Caenorhabditis elegans Mab-21 domain-containing protein (C17H12.2)

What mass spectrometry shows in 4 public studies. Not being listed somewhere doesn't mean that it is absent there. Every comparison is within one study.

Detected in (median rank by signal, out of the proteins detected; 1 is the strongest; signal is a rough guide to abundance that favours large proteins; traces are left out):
whole body: no. 3700 of 5700 (2 studies, 3500 to 3800)
whole animal: no. 3800 of 6000 (1 study)

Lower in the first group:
whole adult C. elegans worms; day 5 vs day 1 of adulthood, wild type: 5.2x (n=4)